**Sclt1 – Sodium channel and clathrin linker 1, Mus musculus**

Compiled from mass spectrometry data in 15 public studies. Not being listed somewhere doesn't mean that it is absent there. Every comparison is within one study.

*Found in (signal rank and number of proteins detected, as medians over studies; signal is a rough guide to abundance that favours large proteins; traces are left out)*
alveolar type 2 cells [#2200 of 3700 (1 study)]
MutuDC cells [#3000 of 6400 (1 study)]
MII oocytes [#2900 of 5200 (2 studies, 2800 to 3000)]
testis [#4100 of 9500 (2 studies, 4000 to 4200)]
B cells [#3800 of 7500 (1 study)]
late 1-cell embryo [#3400 of 5200 (2 studies, 3200 to 3500)]
hippocampal graft (Homo sapiens with Mus musculus) [#4400 of 7600 (1 study)]
blood progenitor cells [#4800 of 8300 (1 study)]
pancreas [#4700 of 7900 (1 study)]
embryo head [#4800 of 7400 (1 study)]

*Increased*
anti-CD40 + IL-4 (40 h) vs naive [B cells purified from lymph nodes of adult C57BL/6 mice]: 4.2-fold (n=3)
LPS vs untreated, in ROSA control knockout cells [RAW264.7-Dox-Cas9 mouse macrophage cells with Cas9 induced by doxycycline]: 1.6-fold (n=3)

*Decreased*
LPS and IL-4 (24 h) vs naive [CD19+ B cells sorted from lymph nodes of adult C57BL/6 mice]: 6.8-fold (n=3)
CD3/CD28 activation for 48 h vs non-stimulated, empty vector [primary CD4+ T cells from mice transduced with an empty vector]: 1.6-fold (n=4)

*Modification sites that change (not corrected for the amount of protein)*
S469 and/or S481 and/or S482 phosphorylation (G5E861): EPO vs untreated, wild-type JAK2 [mouse Ba/F3 pro-B cells expressing JAK2]: 1.5-fold lower (n=4)
S469 and/or S481 and/or S482 phosphorylation (G5E861): ruxolitinib and EPO vs EPO alone, wild-type JAK2 [mouse Ba/F3 pro-B cells expressing JAK2]: quantified only in WT EPO (n=4)